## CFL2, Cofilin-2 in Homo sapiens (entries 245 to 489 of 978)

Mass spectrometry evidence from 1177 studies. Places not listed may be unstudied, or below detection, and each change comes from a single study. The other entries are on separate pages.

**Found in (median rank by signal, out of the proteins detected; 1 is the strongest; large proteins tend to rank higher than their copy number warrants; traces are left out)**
  synovial fibroblasts  #960 of 4100 (2 studies, 890 to 1000)
  HFFF2 cells (Homo sapiens with Human betaherpesvirus 5)  #1200 of 6800 (1 study)
  SW1990 cells  #1300 of 7000 (1 study)
  olfactory bulb  #830 of 3000 (2 studies, 820 to 830)
  trophectoderm stem cells  #840 of 3000 (1 study)
  neuroblastoma cells  #950 of 3800 (1 study)
  giant cell tumor of bone cells  #1300 of 7000 (1 study)
  dental pulp  #460 of 870 (1 study)
  293T cells (Homo sapiens with Severe acute respiratory syndrome coronavirus 2)  #1300 of 7600 (1 study)
  prefrontal cortex  #630 of 1600 (3 studies, 76 to 990)
  amygdala  #640 of 1700 (1 study)
  UM-UC-3 cells  #1000 of 4100 (2 studies, 760 to 1200)
  Tig120 fibroblasts  #920 of 3500 (1 study)
  osteosarcoma cells  #1300 of 7100 (1 study)
  U2OS cells  #1100 of 5000 (19 studies, middle half 900 to 1500)
  Ishikawa cells  #1200 of 5400 (2 studies, 990 to 1300)
  cortex-derived Silk-Ovarioids  #380 of 580 (1 study)
  H1792 cells  #860 of 2900 (1 study)
  skeletal muscle myotubes  #930 of 3400 (2 studies, 240 to 1600)
  synovial membrane  #1300 of 7000 (1 study)
  epiretinal membrane  #540 of 1200 (1 study)
  NLF cells  #970 of 3600 (1 study)
  Caki-2 cells  #740 of 2100 (2 studies, 520 to 960)
  OECM-1 cells  #1300 of 6700 (1 study)
  AC16 cells  #1300 of 6500 (2 studies, 950 to 1700)
  coronary artery smooth muscle cells  #980 of 3600 (2 studies)
  BE(2)-C cells  #1200 of 5400 (2 studies, 570 to 1800)
  SNU-423 cells  #1300 of 6600 (1 study)
  BLM cells  #1400 of 7700 (1 study)
  HCC38 cells  #510 of 960 (1 study)
  meningioma  #760 of 2100 (1 study)
  ERα-CALUX cells  #1100 of 4700 (1 study)
  dentate gyrus  #1200 of 4900 (1 study)
  gastric tumor stroma  #650 of 1500 (1 study)
  cortical neurons  #770 of 2200 (1 study)
  lymph node perfusate  #640 of 1500 (1 study)
  spinal cord  #480 of 820 (1 study)
  sural nerve  #510 of 920 (1 study)
  Huh7 xenograft tumor (Homo sapiens with Mus musculus)  #1100 of 4400 (1 study)
  hepatic stellate cells  #1300 of 6400 (1 study)
  H226 cells  #950 of 3100 (1 study)
  MD55A3 cells  #1500 of 7700 (1 study)
  semen  #720 of 1800 (1 study)
  bladder cancer cell lines  #1200 of 4900 (1 study)
  DKFZ-BT66 cells  #1300 of 5700 (1 study)
  MO3.13 cells  #760 of 2000 (3 studies, 710 to 820)
  ACHN cells  #1000 of 3400 (1 study)
  SNU-475 cells  #550 of 1000 (1 study)
  293T cells  #1300 of 5400 (2 studies, 1200 to 1400)
  NCI-H1975 cells  #1300 of 5500 (2 studies)
  SK-N-BE(2) cells  #1400 of 6600 (2 studies, 960 to 1900)
  H1299 cells  #1500 of 7300 (3 studies, 760 to 1700)
  SK-N-SH cells (Homo sapiens with West Nile virus)  #990 of 3200 (1 study)
  iPSC-derived astrocytes  #1400 of 6800 (4 studies, 540 to 1500)
  endothelial cells  #900 of 2700 (2 studies, 71 to 1700)
  podocytes  #900 of 2700 (2 studies, 750 to 1100)
  MNT-1 cells  #1300 of 5800 (2 studies, 1100 to 1600)
  HEK293A cells  #1200 of 4400 (1 study)
  melanoma  #1500 of 7300 (3 studies, 1500 to 1700)
  RCC4 cells  #1400 of 6300 (1 study)
  glioma stem cells  #1500 of 7000 (3 studies, 1100 to 2400)
  T24 cells  #1200 of 4400 (4 studies, 1100 to 1900)
  Ewing sarcoma cells  #1500 of 7300 (1 study)
  HFF-1 cells (Homo sapiens with Human betaherpesvirus 5)  #1300 of 5100 (1 study)
  DKFZ-BT40 cells  #1300 of 5600 (1 study)
  visceral adipose tissue  #840 of 2300 (3 studies, 690 to 1100)
  HSMM-C3 cells  #1100 of 4100 (1 study)
  HaCaT cells (Homo sapiens with Human alphaherpesvirus 1)  #1400 of 5800 (1 study)
  liver spheroids  #1100 of 3600 (2 studies, 790 to 1400)
  AC16 cells (Homo sapiens with Severe acute respiratory syndrome coronavirus 2)  #1200 of 4400 (1 study)
  trophoblast stem cells  #1300 of 5200 (2 studies, 1200 to 1400)
  MRC-5 cells (Homo sapiens with Simian adenovirus Y25 with Severe acute respiratory syndrome coronavirus 2)  #1400 of 5900 (1 study)
  brown adipocytes  #990 of 3100 (1 study)
  MDA-MB-436 cells  #730 of 1600 (1 study)
  foreskin fibroblasts  #990 of 3000 (3 studies, 930 to 1400)
  iPSC-derived endothelial cells  #1500 of 6700 (1 study)
  hTERT-BJ-5ta fibroblasts  #880 of 2300 (1 study)
  umbilical vein endothelial cells  #1200 of 4100 (6 studies, 51 to 2100)
  HLE-B3 cells  #1200 of 4600 (1 study)
  Hs 578T cells  #1400 of 5600 (2 studies, 1100 to 1700)
  frontal lobe  #1000 of 3000 (1 study)
  cardiac fibroblasts  #1000 of 3200 (2 studies, 760 to 1300)
  A549-ACE2 cells  #1400 of 5700 (3 studies, 1300 to 1600)
  left atrial appendage  #860 of 2200 (1 study)
  NCI-H838 cells  #1000 of 3100 (1 study)
  A549-ACE2 cells (Homo sapiens with Severe acute respiratory syndrome coronavirus 2)  #1400 of 5700 (3 studies, 1100 to 1800)
  786-O cells  #820 of 1900 (2 studies, 690 to 940)
  NCI-H292 cells  #1400 of 6000 (1 study)
  subcutaneous adipose tissue  #1000 of 3100 (4 studies, 480 to 1300)
  HepAD38 cells  #1200 of 4400 (1 study)
  kidney tubular epithelial cells  #1800 of 9200 (1 study)
  iPSC-derived neuronal cells  #1700 of 7600 (1 study)
  1BR3-hTERT cells  #1600 of 7400 (1 study)
  testicular peritubular cells  #650 of 1200 (1 study)
  A549 cells (Homo sapiens with Human adenovirus C serotype 5)  #1400 of 5600 (1 study)
  coronary artery endothelial cells  #1200 of 3900 (4 studies, 460 to 1500)
  RD cells (Homo sapiens with Enterovirus A71)  #980 of 2600 (1 study)
  NBL-S cells  #1200 of 3900 (1 study)
  iPSC-derived cardioids  #1300 of 4600 (1 study)
  H4 neuroglioma cells  #1100 of 3500 (1 study)
  MDA-MB-231 cells  #1200 of 4200 (39 studies, middle half 920 to 1600)
  HK-2 cells (Homo sapiens with Severe acute respiratory syndrome coronavirus 2)  #1300 of 4300 (1 study)
  HepaRG cells  #910 of 2200 (3 studies, 910 to 920)
  low-grade serous ovarian carcinoma cell lines  #1400 of 5500 (1 study)
  SK-N-SH cells (Homo sapiens with Japanese encephalitis virus)  #1100 of 3200 (1 study)
  patient-derived glioblastoma cells  #1200 of 4100 (1 study)
  Huh7 cells  #1700 of 7300 (10 studies, middle half 1200 to 2100)
  PC-3 and PC-3M cells  #1000 of 2600 (1 study)
  oocytes  #860 of 1900 (1 study)
  NB1 cells  #1800 of 8300 (2 studies, 930 to 2700)
  SQ20B cells  #1100 of 3200 (1 study)
  SK-N-SH cells (Homo sapiens with Severe acute respiratory syndrome coronavirus 2)  #1400 of 4600 (1 study)
  cancer cell lines  #1700 of 6900 (2 studies, 1600 to 1700)
  HT-1080 cells  #1400 of 5000 (5 studies, 540 to 1700)
  lung  #1400 of 4700 (7 studies, 930 to 2900)
  Caki-1 cells  #1100 of 2800 (2 studies, 970 to 1200)
  ECRF24 cells  #1200 of 3300 (1 study)
  bone marrow stromal stem cells  #1200 of 3700 (1 study)
  temporal cortex  #1400 of 4800 (2 studies, 1300 to 1500)
  cytotrophoblast progenitor cells  #1100 of 2900 (1 study)
  liver sinusoidal endothelial cells  #1700 of 6800 (1 study)
  C-28/I2 cells  #1300 of 3800 (1 study)
  143B cells  #1400 of 4500 (1 study)
  A-498 cells  #1500 of 5300 (2 studies, 1100 to 1900)
  stem cell-derived islets  #1400 of 4700 (1 study)
  SNU-387 cells  #1600 of 6300 (2 studies, 1100 to 2200)
  kidney cortex  #1400 of 4600 (2 studies)
  kidney tubulointerstitium  #1700 of 6800 (1 study)
  SUM159PT cells  #1500 of 5600 (5 studies, 310 to 1900)
  glioblastoma stem cells  #1200 of 3400 (1 study)
  colon  #1400 of 4400 (5 studies, 260 to 2700)
  QH cells  #1200 of 3500 (1 study)
  iPSC-derived neural cells  #1900 of 8300 (1 study)
  midbrain organoids  #1400 of 4400 (2 studies, 1300 to 1500)
  LNCaP-abl cells  #920 of 1900 (1 study)
  RPTEC/TERT1 cells  #1200 of 3300 (2 studies, 1000 to 1400)
  fibroblasts (Homo sapiens with Murine respirovirus)  #1800 of 7300 (1 study)
  LGG275 astrocytoma cells  #1600 of 5300 (1 study)
  SU-DIPGXIII cells  #1100 of 2600 (1 study)
  Expi293F cells  #1300 of 3400 (1 study)
  HFE cells  #890 of 1700 (1 study)
  lung adenocarcinoma cells  #1800 of 7100 (2 studies, 1200 to 2500)
  pheochromocytoma cells  #1300 of 3600 (1 study)
  breast cell lines  #1100 of 2300 (1 study)
  A673 cells  #1700 of 5900 (2 studies)
  MelJuSo cells  #1600 of 5000 (2 studies, 1100 to 2100)
  intrahepatic cholangiocarcinoma cell lines  #1100 of 2700 (1 study)
  SW48 cells  #1300 of 3400 (1 study)
  dermal lymphatic endothelial cells  #1500 of 4600 (1 study)
  SU.86.86 cells  #2000 of 7900 (1 study)
  RKO cells  #1600 of 5200 (9 studies, middle half 1300 to 2000)
  Caco-2 cells  #1700 of 5700 (4 studies, 840 to 2000)
  Panc 10.05 cells  #1700 of 5500 (1 study)
  1321N1 cells  #2300 of 11000 (1 study)
  CFPAC-1 cells  #1000 of 2200 (2 studies, 1000 to 1100)
  UPMD2 cells  #1300 of 3200 (1 study)
  PSN1 cells  #2100 of 8900 (1 study)
  trigeminal ganglion  #1100 of 2300 (1 study)
  LN-18 cells  #1100 of 2300 (1 study)
  medulloblastoma  #2000 of 7700 (2 studies, 1500 to 2400)
  TT cells  #2000 of 8100 (1 study)
  adrenal medulla  #1100 of 2400 (1 study)
  Huh-7 Lunet cells  #1200 of 2700 (1 study)
  A549-ACE2 cells (Homo sapiens with Severe acute respiratory syndrome-related coronavirus)  #1700 of 5700 (1 study)
  H441 cells  #2000 of 7700 (2 studies, 1900 to 2100)
  cortical organoids  #1600 of 4900 (4 studies, 1200 to 3200)
  lymph node  #1000 of 2000 (1 study)
  breast  #1900 of 6600 (2 studies, 1600 to 2100)
  fibroblastic foci  #1200 of 2700 (1 study)
  neural stem cells  #2100 of 8400 (2 studies, 1100 to 3100)
  placental villi (Homo sapiens with Zika virus)  #1300 of 3200 (1 study)
  MCF10A cells  #1800 of 5600 (7 studies, 110 to 3400)
  LM2 cells  #2000 of 7400 (1 study)
  SK-N-SH cells  #1400 of 3300 (1 study)
  outer annulus fibrosus  #920 of 1500 (1 study)
  JSQ-3 cells  #1400 of 3300 (1 study)
  granulosa cells  #1500 of 4000 (4 studies, 1300 to 1800)
  Patu-T cells  #1200 of 2800 (1 study)
  Ewing sarcoma xenograft tumors (Homo sapiens with Mus musculus)  #1800 of 5600 (1 study)
  WI-38 cells  #1200 of 2500 (1 study)
  ABC-1 cells  #1400 of 3300 (1 study)
  MEL202 R625G-DEG cells  #2100 of 7900 (1 study)
  decidua  #1000 of 1900 (1 study)
  HD-MB03 cells  #1600 of 4300 (2 studies, 1100 to 2100)
  iPSC-derived cortical neurons  #1800 of 5500 (2 studies, 1700 to 1800)
  cervical squamous cell carcinoma cells  #1900 of 6300 (1 study)
  LUHMES cells  #1700 of 4700 (2 studies, 940 to 2400)
  skin  #1600 of 4500 (4 studies, 1400 to 3300)
  HCT116 cells  #1800 of 5100 (34 studies, middle half 1500 to 2300)
  renal proximal tubular epithelial cells (Homo sapiens with BK polyomavirus)  #2200 of 7500 (1 study)
  bone marrow stromal cells  #1300 of 2800 (2 studies, 880 to 1800)
  92-1 cells  #1400 of 2900 (1 study)
  K029A cells  #2000 of 6600 (1 study)
  NCH82 cells  #1300 of 2600 (1 study)
  glomerulus  #1400 of 2900 (2 studies, 840 to 1900)
  WPMY-1 cells  #1400 of 3100 (1 study)
  Capan-2 cells  #1200 of 2400 (3 studies, 130 to 1300)
  internal thoracic artery endothelial cells  #1400 of 3000 (1 study)
  RERF-LC-KJ cells  #1500 of 3300 (1 study)
  CaOV3 cells  #1800 of 5000 (1 study)
  diffuse intrinsic pontine glioma cells  #1300 of 2600 (1 study)
  SiHa cells (Homo sapiens with Human papillomavirus type 16)  #1600 of 3900 (1 study)
  perirhinal cortex  #1800 of 4900 (1 study)
  IMR-32 cells  #1500 of 3200 (1 study)
  placental villi  #1500 of 3200 (1 study)
  HUVEC-CS cells  #2000 of 5900 (1 study)
  A431 cells  #2300 of 7900 (3 studies, 650 to 3200)
  UPMM3 cells  #1500 of 3200 (1 study)
  A375 cells  #2100 of 6000 (12 studies, middle half 1900 to 2600)
  Caco-2 cells (Homo sapiens with Severe acute respiratory syndrome coronavirus 2)  #1900 of 5100 (4 studies, 1600 to 2900)
  hepatocyte-like cells  #1500 of 3300 (1 study)
  SK-N-BE(2) cells (Homo sapiens with Human alphaherpesvirus 3)  #2000 of 5600 (1 study)
  DLD-1 cells  #1600 of 3800 (9 studies, middle half 1000 to 1900)
  tumor pericytes  #2000 of 5600 (1 study)
  valve interstitial cells  #2300 of 7600 (1 study)
  BeWo b30 cells  #1700 of 4000 (1 study)
  SNU-C5 cells (Homo sapiens with Escherichia coli)  #2600 of 9100 (1 study)
  SCC61 cells  #1500 of 3300 (1 study)
  WM-266-4 cells  #1300 of 2500 (1 study)
  HCC1937 cells  #1700 of 4100 (1 study)
  SK-MEL-28 cells  #2800 of 11000 (1 study)
  BT-20 cells  #2500 of 8100 (1 study)
  renal proximal tubular epithelial cells  #2400 of 7500 (1 study)
  medulloblastoma tumor  #2500 of 8300 (1 study)
  BT-549 cells  #2100 of 5900 (4 studies, 740 to 3100)
  PEO1 cells  #2200 of 6300 (1 study)
  prostate cancer cells  #2500 of 8400 (2 studies, 1200 to 3900)
  H4 cells  #2000 of 5100 (1 study)
  RH36 cells  #1800 of 4300 (1 study)
  HCT-15 cells  #2100 of 5900 (2 studies, 1400 to 2800)
  sperm  #1900 of 4500 (4 studies, 500 to 2600)
  SUIT-2.028 cells  #1200 of 1700 (1 study)
  pancreatic duct-like organoids  #2000 of 5200 (2 studies, 1600 to 2400)
  SNU-C5 cells  #2500 of 8000 (1 study)
  ovarian clear cell carcinoma cells  #2200 of 6100 (1 study)
  H1975 cells  #1500 of 3000 (1 study)
  LS174T cells  #1700 of 3500 (1 study)
  pancreatic tumor  #2600 of 8200 (2 studies, 1900 to 3300)
  OVCAR-3 cells  #2700 of 8700 (2 studies, 2600 to 2700)
  MDA-MB-231-LM2 cells  #2200 of 5600 (1 study)
  colon mucosa  #1800 of 3700 (4 studies, 840 to 2000)
  SCC-25 cells  #1600 of 3300 (1 study)
  PNT1A cells  #2100 of 5300 (1 study)
  paraganglioma  #1700 of 3500 (1 study)
  HPAC cells  #1400 of 2400 (1 study)